Nuclear pore-enriched fraction of human DLD-1 cells with auxin-degradable NXT1, untreated (label-free) (rows 1–283 of 2268)

NXT1 is a small partner of the mRNA export receptor NXF1 and is needed for its interaction with nucleoporins. In these DLD-1 colorectal cancer cells NXT1 is tagged with an auxin-inducible degron, and this sample is from cells that did not receive auxin. The fraction was prepared by detergent and RNase extraction of cells on the plate followed by Empigen BB elution to enrich nuclear pore complexes.

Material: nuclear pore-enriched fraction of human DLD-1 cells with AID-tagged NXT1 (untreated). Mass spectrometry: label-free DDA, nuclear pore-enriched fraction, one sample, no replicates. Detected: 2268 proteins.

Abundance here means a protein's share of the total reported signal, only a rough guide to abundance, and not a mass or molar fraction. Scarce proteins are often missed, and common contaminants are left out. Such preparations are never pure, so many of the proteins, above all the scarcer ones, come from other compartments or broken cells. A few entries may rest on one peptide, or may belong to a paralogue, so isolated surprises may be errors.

Rank,Gene,Name,Amount (ppm),Annotated in
1,PLEC,Plectin,59000,cytoplasm and cytoskeleton
2,LMNA,Prelamin-A/C,45000,nucleus and nucleoplasm
3,RCC2,Protein RCC2,41000,nucleus and nucleolus
4,GAPDH,Glyceraldehyde-3-phosphate dehydrogenase,35000,cytoplasm and cytosol
5,AHNAK,Neuroblast differentiation-associated protein AHNAK,22000,nucleus
6,SFPQ,"Splicing factor, proline- and glutamine-rich",21000,nucleus and cytoplasm
7,PARP1,Poly [ADP-ribose] polymerase 1,19000,chromosome and nucleus
8,H4C1,Histone H4,17000,nucleus and chromosome
9,NONO,Non-POU domain-containing octamer-binding protein,17000,nucleus and nucleolus
10,DSP,Desmoplakin,16000,cell junction and desmosome
11,LMNB1,Lamin-B1,14000,nucleus
12,HNRNPL,Heterogeneous nuclear ribonucleoprotein L,12000,nucleus and nucleoplasm
13,LMNB2,Lamin-B2,10000,nucleus
14,HNRNPA3,Heterogeneous nuclear ribonucleoprotein A3,10000,nucleus
15,FLNA,Filamin-A,10000,cytoplasm and cell cortex
16,SPTAN1,"Spectrin alpha chain, non-erythrocytic 1",9000,cytoplasm and cytoskeleton
17,HNRNPA1,Heterogeneous nuclear ribonucleoprotein A1,7900,nucleus and cytoplasm
18,HNRNPU,Heterogeneous nuclear ribonucleoprotein U,7900,nucleus and chromosome
19,SPTBN1,"Spectrin beta chain, non-erythrocytic 1",7800,cytoplasm and cytoskeleton
20,HNRNPA2B1,Heterogeneous nuclear ribonucleoproteins A2/B1,7500,nucleus and nucleoplasm
21,HNRNPC,Heterogeneous nuclear ribonucleoproteins C1/C2,7300,nucleus
22,DDX5,Probable ATP-dependent RNA helicase DDX5,7100,nucleus and nucleolus
23,H1-5,Histone H1.5,6000,nucleus and chromosome
24,TPR,Nucleoprotein TPR,6000,nucleus and nuclear pore complex
25,SYNCRIP,Heterogeneous nuclear ribonucleoprotein Q,6000,cytoplasm and microsome
26,PPL,Periplakin,5800,cell junction and desmosome
27,SEPTIN9,Septin-9,5800,cytoplasm and cytoskeleton
28,MISP,Mitotic interactor and substrate of PLK1,5700,cell junction and focal adhesion
29,NPM1,Nucleophosmin,5400,nucleus and nucleolus
30,LRWD1,Leucine-rich repeat and WD repeat-containing protein 1,5200,nucleus and chromosome
31,LIMA1,LIM domain and actin-binding protein 1,5000,cytoplasm and cell junction
32,NOP56,Nucleolar protein 56,4900,nucleus and nucleolus
33,PPIB,Peptidyl-prolyl cis-trans isomerase B,4800,virion and endoplasmic reticulum
34,DDX17,Probable ATP-dependent RNA helicase DDX17,4800,nucleus and nucleolus
35,PTBP1,Polypyrimidine tract-binding protein 1,4800,nucleus
36,ILF3,Interleukin enhancer-binding factor 3,4700,nucleus and nucleolus
37,SMCHD1,Structural maintenance of chromosomes flexible hinge domain-containing protein 1,4500,chromosome
38,DSG2,Desmoglein-2,4300,cell membrane and cell junction
39,KHDRBS1,"KH domain-containing, RNA-binding, signal transduction-associated protein 1",4200,nucleus and cytoplasm
40,PPIA,Peptidyl-prolyl cis-trans isomerase A,4200,cytoplasm and secreted
41,CORO1A,Coronin-1A,4000,cytoplasm and cytoskeleton
42,CTTN,Src substrate cortactin,3900,cytoplasm and cytoskeleton
43,DDX21,Nucleolar RNA helicase 2,3800,nucleus and nucleolus
44,HNRNPR,Heterogeneous nuclear ribonucleoprotein R,3800,nucleus and microsome
45,DEK,Protein DEK,3800,nucleus
46,CORO1C,Coronin-1C,3700,cell membrane and cell projection
47,RBM14,RNA-binding protein 14,3700,nucleus and nucleolus
48,FUS,RNA-binding protein FUS,3600,nucleus
49,HMGA1,High mobility group protein HMG-I/HMG-Y,3500,nucleus and chromosome
50,LMO7,LIM domain only protein 7,3500,
51,PKP2,Plakophilin-2,3500,nucleus and cell junction
52,FLNB,Filamin-B,3300,cytoplasm and cell cortex
53,TJP1,Tight junction protein 1,3300,cell membrane and cell junction
54,ALDOA,Fructose-bisphosphate aldolase A,3100,cytoplasm and myofibril
55,MCM3,DNA replication licensing factor MCM3,3100,nucleus and chromosome
56,PRPF8,Pre-mRNA-processing-splicing factor 8,3100,nucleus
57,CORO1B,Coronin-1B,3100,cytoplasm and cytoskeleton
58,HNRNPA0,Heterogeneous nuclear ribonucleoprotein A0,3100,nucleus
59,SMC3,Structural maintenance of chromosomes protein 3,3000,nucleus and chromosome
60,MKI67,Proliferation marker protein Ki-67,3000,chromosome and nucleus
61,SNRNP200,U5 small nuclear ribonucleoprotein 200 kDa helicase,3000,nucleus
62,MAP4,Microtubule-associated protein 4,2900,cytoplasm and cytoskeleton
63,RANBP2,E3 SUMO-protein ligase RanBP2,2900,nucleus and nuclear pore complex
64,HSPA8,Heat shock cognate 71 kDa protein,2800,cytoplasm and melanosome
65,PSPC1,Paraspeckle component 1,2700,nucleus and nucleolus
66,JUP,Junction plakoglobin,2700,cell junction and adherens junction
67,CGN,Cingulin,2600,cell junction and tight junction
68,TCOF1,Treacle protein,2600,nucleus and nucleolus
69,SMC1A,Structural maintenance of chromosomes protein 1A,2500,nucleus and chromosome
70,HMGB2,High mobility group protein B2,2500,nucleus and chromosome
71,PSIP1,PC4 and SFRS1-interacting protein,2500,nucleus
72,CHD4,Chromodomain-helicase-DNA-binding protein 4,2500,nucleus and cytoplasm
73,TOP2A,DNA topoisomerase 2-alpha,2400,cytoplasm and nucleus
74,NOLC1,Nucleolar and coiled-body phosphoprotein 1,2400,nucleus and nucleolus
75,SRSF3,Serine/arginine-rich splicing factor 3,2400,nucleus and cytoplasm
76,HCFC1,Host cell factor 1,2300,cytoplasm and nucleus
77,MYH9,Myosin-9,2300,cytoplasm and cytoskeleton
78,ACIN1,Apoptotic chromatin condensation inducer in the nucleus,2200,nucleus and nucleoplasm
79,EZR,Ezrin,2200,apical cell membrane and cell projection
80,MCM4,DNA replication licensing factor MCM4,2200,nucleus and chromosome
81,MCM6,DNA replication licensing factor MCM6,2200,nucleus and chromosome
82,MYO1B,Unconventional myosin-Ib,2100,
83,ACTG1,"Actin, cytoplasmic 2",2100,cytoplasm and cytoskeleton
84,BUB3,Mitotic checkpoint protein BUB3,2100,nucleus and chromosome
85,THOC2,THO complex subunit 2,2100,nucleus and cytoplasm
86,MCM2,DNA replication licensing factor MCM2,2000,nucleus and chromosome
87,SEPTIN7,Septin-7,2000,cytoplasm and chromosome
88,EFTUD2,116 kDa U5 small nuclear ribonucleoprotein component,2000,nucleus
89,RBBP7,Histone-binding protein RBBP7,2000,nucleus
90,ARPC1B,Actin-related protein 2/3 complex subunit 1B,2000,cytoplasm and cytoskeleton
91,DNMT1,DNA (cytosine-5)-methyltransferase 1,2000,nucleus
92,HNRNPK,Heterogeneous nuclear ribonucleoprotein K,2000,cytoplasm and nucleus
93,SEPTIN2,Septin-2,1900,cytoplasm and cytoskeleton
94,ARID1A,AT-rich interactive domain-containing protein 1A,1900,nucleus
95,SEPTIN11,Septin-11,1900,cytoplasm and cytoskeleton
96,MCM5,DNA replication licensing factor MCM5,1900,nucleus and chromosome
97,EWSR1,RNA-binding protein EWS,1800,nucleus and cytoplasm
98,HSPA5,Endoplasmic reticulum chaperone BiP,1800,endoplasmic reticulum and melanosome
99,TAF15,TATA-binding protein-associated factor 2N,1800,nucleus and cytoplasm
100,MCM7,DNA replication licensing factor MCM7,1800,nucleus and chromosome
101,MYO1C,Unconventional myosin-Ic,1800,cytoplasm and nucleus
102,RALY,RNA-binding protein Raly,1800,nucleus
103,NUMA1,Nuclear mitotic apparatus protein 1,1700,nucleus and nucleoplasm
104,PRPF19,Pre-mRNA-processing factor 19,1700,nucleus and nucleoplasm
105,EPRS1,Bifunctional glutamate/proline--tRNA ligase,1700,cytoplasm and cytosol
106,ILF2,Interleukin enhancer-binding factor 2,1700,nucleus and nucleolus
107,RECQL,ATP-dependent DNA helicase Q1,1700,nucleus
108,NUP133,Nuclear pore complex protein Nup133,1700,nucleus and nuclear pore complex
109,PRDX1,Peroxiredoxin-1,1600,cytoplasm and melanosome
110,DHX9,ATP-dependent RNA helicase A,1600,nucleus and nucleoplasm
111,ACTR2,Actin-related protein 2,1600,cytoplasm and cytoskeleton
112,ACTB,"Actin, cytoplasmic 1",1600,cytoplasm and cytoskeleton
113,SNRNP70,U1 small nuclear ribonucleoprotein 70 kDa,1500,nucleus and nucleoplasm
114,SMARCC1,SWI/SNF complex subunit SMARCC1,1500,nucleus and cytoplasm
115,SAFB,Scaffold attachment factor B1,1500,nucleus
116,NOP58,Nucleolar protein 58,1500,nucleus and nucleolus
117,ADD1,Alpha-adducin,1500,cytoplasm and cytoskeleton
118,APEX1,DNA repair nuclease/redox regulator APEX1,1500,nucleus and nucleolus
119,ACTR3,Actin-related protein 3,1500,cytoplasm and cytoskeleton
120,CAPZA1,F-actin-capping protein subunit alpha-1,1500,cytoplasm and cytoskeleton
121,NUP153,Nuclear pore complex protein Nup153,1500,nucleus and nuclear pore complex
122,CAPZB,F-actin-capping protein subunit beta,1400,cytoplasm and cytoskeleton
123,DHX15,ATP-dependent RNA helicase DHX15,1400,nucleus and nucleolus
124,TOP1,DNA topoisomerase 1,1400,nucleus and nucleolus
125,SMARCC2,SWI/SNF complex subunit SMARCC2,1400,nucleus
126,RUVBL1,RuvB-like 1,1400,nucleus and nucleoplasm
127,NCL,Nucleolin,1400,nucleus and nucleolus
128,HSD17B4,Peroxisomal multifunctional enzyme type 2,1400,peroxisome
129,RAE1,mRNA export factor RAE1,1400,cytoplasm and nucleus
130,PRPF40A,Pre-mRNA-processing factor 40 homolog A,1400,nucleus
131,HMGB1,High mobility group protein B1,1400,nucleus and chromosome
132,CD2AP,CD2-associated protein,1400,cytoplasm and cytoskeleton
133,GPRC5A,Retinoic acid-induced protein 3,1300,cell membrane and cytoplasmic vesicle membrane
134,SUB1,Activated RNA polymerase II transcriptional coactivator p15,1300,nucleus
135,TUBB,Tubulin beta chain,1300,cytoplasm and cytoskeleton
136,TJP2,Tight junction protein 2,1300,cell junction and adherens junction
137,NUP214,Nuclear pore complex protein Nup214,1300,nucleus and nuclear pore complex
138,PCNA,Proliferating cell nuclear antigen,1300,nucleus
139,LAD1,Ladinin-1,1300,secreted and extracellular space
140,PDCD11,Protein RRP5 homolog,1300,nucleus and nucleolus
141,CNN3,Calponin-3,1300,
142,THRAP3,Thyroid hormone receptor-associated protein 3,1300,nucleus and nucleoplasm
143,CKAP4,Cytoskeleton-associated protein 4,1300,endoplasmic reticulum and cell membrane
144,CRYZ,Quinone oxidoreductase,1300,cytoplasm
145,TCERG1,Transcription elongation regulator 1,1200,nucleus
146,DDX3X,ATP-dependent RNA helicase DDX3X,1200,cell membrane and nucleus
147,FBL,rRNA 2'-O-methyltransferase fibrillarin,1200,nucleus and nucleolus
148,SVIL,Supervillin,1200,cell membrane and cytoplasm
149,EML4,Echinoderm microtubule-associated protein-like 4,1200,cytoplasm and cytoskeleton
150,CRYBG1,Beta/gamma crystallin domain-containing protein 1,1200,
151,NUP98,Nuclear pore complex protein Nup98-Nup96,1200,nucleus and nuclear pore complex
152,RBMX,"RNA-binding motif protein, X chromosome",1200,nucleus
153,MDH2,"Malate dehydrogenase, mitochondrial",1200,mitochondrion
154,TBL3,Transducin beta-like protein 3,1200,nucleus and nucleolus
155,SF3B2,Splicing factor 3B subunit 2,1100,nucleus
156,TRIM28,Transcription intermediary factor 1-beta,1100,nucleus
157,SF3B3,Splicing factor 3B subunit 3,1100,nucleus
158,SF3B1,Splicing factor 3B subunit 1,1100,nucleus
159,LIG3,DNA ligase 3,1100,mitochondrion and nucleus
160,CBX5,Chromobox protein homolog 5,1100,nucleus and chromosome
161,LUZP1,Leucine zipper protein 1,1100,cytoplasm and cytoskeleton
162,RBBP4,Histone-binding protein RBBP4,1100,nucleus and chromosome
163,EIF2A,Eukaryotic translation initiation factor 2A,1100,
164,KTN1,Kinectin,1100,endoplasmic reticulum
165,WDR36,WD repeat-containing protein 36,1100,
166,RACK1,Small ribosomal subunit protein RACK1,1100,cell membrane and cytoplasm
167,EPS8,Epidermal growth factor receptor kinase substrate 8,1000,cytoplasm and cell cortex
168,SUPT16H,FACT complex subunit SPT16,1000,nucleus and chromosome
169,THOC1,THO complex subunit 1,1000,nucleus and nucleoplasm
170,NUP93,Nuclear pore complex protein Nup93,1000,nucleus and nuclear pore complex
171,TOP2B,DNA topoisomerase 2-beta,1000,nucleus and nucleolus
172,ABCF1,ATP-binding cassette sub-family F member 1,1000,cytoplasm and nucleus
173,BAIAP2,BAR/IMD domain-containing adapter protein 2,1000,cytoplasm and membrane
174,ADNP,Activity-dependent neuroprotector homeobox protein,1000,nucleus and chromosome
175,ACTL6A,Actin-like protein 6A,1000,nucleus
176,RAD50,DNA repair protein RAD50,1000,nucleus and chromosome
177,SMC5,Structural maintenance of chromosomes protein 5,990,nucleus and chromosome
178,SMARCE1,SWI/SNF-related matrix-associated actin-dependent regulator of chromatin subfamily E member 1,970,nucleus
179,FKBP3,Peptidyl-prolyl cis-trans isomerase FKBP3,970,nucleus
180,POF1B,Protein POF1B,970,cell junction and tight junction
181,MPRIP,Myosin phosphatase Rho-interacting protein,970,cytoplasm and cytoskeleton
182,DDX23,Probable ATP-dependent RNA helicase DDX23,960,nucleus and chromosome
183,TASOR2,Protein TASOR 2,950,
184,UBTF,Nucleolar transcription factor 1,950,nucleus and nucleolus
185,NUP160,Nuclear pore complex protein Nup160,940,nucleus and nuclear pore complex
186,RRP9,U3 small nucleolar RNA-interacting protein 2,930,nucleus and nucleolus
187,UACA,Uveal autoantigen with coiled-coil domains and ankyrin repeats,930,nucleus and cytoplasm
188,SSRP1,FACT complex subunit SSRP1,920,nucleus and nucleolus
189,SIPA1L1,Signal-induced proliferation-associated 1-like protein 1,910,cytoplasm and cytoskeleton
190,RBM25,RNA-binding protein 25,910,nucleus and cytoplasm
191,TP53BP1,TP53-binding protein 1,900,nucleus and chromosome
192,KDM1A,Lysine-specific histone demethylase 1A,890,nucleus and chromosome
193,DNM2,Dynamin-2,880,cytoplasm and cytoskeleton
194,SMARCA5,SWI/SNF-related matrix-associated actin-dependent regulator of chromatin subfamily A member 5,880,nucleus and chromosome
195,DYNC1H1,Cytoplasmic dynein 1 heavy chain 1,870,cytoplasm and cytoskeleton
196,CPSF1,Cleavage and polyadenylation specificity factor subunit 1,870,nucleus and nucleoplasm
197,SRRM2,Serine/arginine repetitive matrix protein 2,870,nucleus
198,FAM98B,Protein FAM98B,860,nucleus and cytoplasm
199,PKP3,Plakophilin-3,850,nucleus and cell junction
200,ADD3,Gamma-adducin,850,cytoplasm and cytoskeleton
201,BAIAP2L1,BAR/IMD domain-containing adapter protein 2-like 1,840,cytoplasm and cytoskeleton
202,H1-2,Histone H1.2,840,nucleus and chromosome
203,NUP62,Nuclear pore glycoprotein p62,840,nucleus and nuclear pore complex
204,HDAC1,Histone deacetylase 1,840,nucleus
205,SMARCA4,SWI/SNF-related matrix-associated actin-dependent regulator of chromatin subfamily A member 4,840,nucleus
206,PUF60,Poly(U)-binding-splicing factor PUF60,830,nucleus
207,ALDH18A1,Delta-1-pyrroline-5-carboxylate synthase,830,mitochondrion
208,MTHFD1,"C-1-tetrahydrofolate synthase, cytoplasmic",820,cytoplasm
209,UHRF1,E3 ubiquitin-protein ligase UHRF1,820,nucleus
210,SNRNP40,U5 small nuclear ribonucleoprotein 40 kDa protein,810,nucleus
211,YLPM1,YLP motif-containing protein 1,800,nucleus
212,NUP205,Nuclear pore complex protein Nup205,800,nucleus and nuclear pore complex
213,HNRNPLL,Heterogeneous nuclear ribonucleoprotein L-like,790,
214,SRRM1,Serine/arginine repetitive matrix protein 1,790,nucleus
215,PKM,Pyruvate kinase PKM,790,cytoplasm and nucleus
216,MYO1D,Unconventional myosin-Id,790,cytoplasm and perikaryon
217,ARPC1A,Actin-related protein 2/3 complex subunit 1A,780,cytoplasm and cytoskeleton
218,GDF15,Growth/differentiation factor 15,780,secreted
219,NUP210,Nuclear pore membrane glycoprotein 210,770,nucleus and nuclear pore complex
220,NT5E,5'-nucleotidase,750,cell membrane
221,ZNF638,Zinc finger protein 638,750,nucleus
222,ARPC2,Actin-related protein 2/3 complex subunit 2,740,cytoplasm and cytoskeleton
223,WDR43,WD repeat-containing protein 43,740,nucleus and nucleolus
224,MTA2,Metastasis-associated protein MTA2,740,nucleus
225,HNRNPD,Heterogeneous nuclear ribonucleoprotein D0,730,nucleus and cytoplasm
226,SAFB2,Scaffold attachment factor B2,720,cytoplasm and nucleus
227,MACF1,"Microtubule-actin cross-linking factor 1, isoforms 1/2/3/4/5",720,cytoplasm and cytoskeleton
228,RPSA,Small ribosomal subunit protein uS2,710,cell membrane and cytoplasm
229,RBM39,RNA-binding protein 39,710,nucleus
230,WDR5,WD repeat-containing protein 5,700,nucleus
231,PWP2,Periodic tryptophan protein 2 homolog,700,nucleus and nucleolus
232,NIP7,60S ribosome subunit biogenesis protein NIP7 homolog,690,nucleus and nucleolus
233,WDR3,WD repeat-containing protein 3,690,nucleus and nucleolus
234,ZFR,Zinc finger RNA-binding protein,670,nucleus and cytoplasm
235,VRK1,Serine/threonine-protein kinase VRK1,670,nucleus and cytoplasm
236,CHAMP1,Chromosome alignment-maintaining phosphoprotein 1,670,nucleus and chromosome
237,CPSF6,Cleavage and polyadenylation specificity factor subunit 6,670,nucleus and nucleoplasm
238,PRPF6,Pre-mRNA-processing factor 6,660,nucleus and nucleoplasm
239,NOP2,28S rRNA (cytosine(4447)-C(5))-methyltransferase,660,nucleus and nucleolus
240,RBM15,RNA-binding protein 15,660,nucleus and nucleoplasm
241,ACTN4,Alpha-actinin-4,660,nucleus and cytoplasm
242,KIF2A,Kinesin-like protein KIF2A,660,cytoplasm and cytoskeleton
243,SUPT6H,Transcription elongation factor SPT6,650,nucleus
244,PA2G4,Proliferation-associated protein 2G4,650,cytoplasm and nucleus
245,CSRP1,Cysteine and glycine-rich protein 1,650,nucleus
246,MACROH2A1,Core histone macro-H2A.1,640,nucleus and chromosome
247,OCLN,Occludin,640,cell membrane and cell junction
248,IARS1,"Isoleucine--tRNA ligase, cytoplasmic",640,cytoplasm and cytosol
249,CTNND1,Catenin delta-1,640,cell junction and adherens junction
250,RFC1,Replication factor C subunit 1,630,nucleus
251,NUP54,Nucleoporin p54,630,nucleus and nuclear pore complex
252,BAZ1A,Bromodomain adjacent to zinc finger domain protein 1A,630,nucleus
253,NUP155,Nuclear pore complex protein Nup155,620,nucleus and nuclear pore complex
254,SAP18,Histone deacetylase complex subunit SAP18,620,nucleus and cytoplasm
255,RBBP6,E3 ubiquitin-protein ligase RBBP6,620,nucleus and nucleolus
256,PNKP,Bifunctional polynucleotide phosphatase/kinase,620,nucleus and chromosome
257,FLOT1,Flotillin-1,610,cell membrane and endosome
258,CD55,Complement decay-accelerating factor,610,cell membrane and secreted
259,WDR33,pre-mRNA 3' end processing protein WDR33,610,nucleus
260,NAT10,RNA cytidine acetyltransferase,610,nucleus and nucleolus
261,NUP88,Nuclear pore complex protein Nup88,610,nucleus and nuclear pore complex
262,POLR1A,DNA-directed RNA polymerase I subunit RPA1,610,nucleus and nucleolus
263,NXF1,Nuclear RNA export factor 1,610,nucleus and nucleoplasm
264,EPCAM,Epithelial cell adhesion molecule,600,lateral cell membrane and cell junction
265,PDS5B,Sister chromatid cohesion protein PDS5 homolog B,600,nucleus
266,BCLAF1,Bcl-2-associated transcription factor 1,600,cytoplasm and nucleus
267,WDR1,WD repeat-containing protein 1,590,cytoplasm and cytoskeleton
268,SNW1,SNW domain-containing protein 1,590,nucleus
269,THOC6,THO complex subunit 6,590,nucleus
270,SMC6,Structural maintenance of chromosomes protein 6,590,nucleus and chromosome
271,GATAD2A,Transcriptional repressor p66-alpha,580,nucleus and chromosome
272,DKC1,H/ACA ribonucleoprotein complex subunit DKC1,580,nucleus and nucleolus
273,AP2B1,AP-2 complex subunit beta,580,cell membrane and membrane
274,TMPO,"c(""Lamina-associated polypeptide 2, isoforms beta/gamma",570,
275,HNRNPAB,Heterogeneous nuclear ribonucleoprotein A/B,570,nucleus and cytoplasm
276,DDX1,ATP-dependent RNA helicase DDX1,570,nucleus and cytoplasm
277,MTREX,Exosome RNA helicase MTR4,570,nucleus and nucleoplasm
278,DIDO1,Death-inducer obliterator 1,560,cytoplasm and nucleus
279,MRE11,Double-strand break repair protein MRE11,560,nucleus and chromosome
280,HEATR1,HEAT repeat-containing protein 1,550,nucleus and nucleolus
281,HP1BP3,Heterochromatin protein 1-binding protein 3,550,nucleus and chromosome
282,THOC5,THO complex subunit 5,550,nucleus and cytoplasm
283,CEBPZ,CCAAT/enhancer-binding protein zeta,550,nucleus

Alongside plectin, lamins, RCC2 and hnRNPs, histones H4 and H1.5 and HMGA1 are prominent, pointing to chromatin carry-over into this crude nuclear envelope and matrix fraction. TPR is detected among the abundant proteins.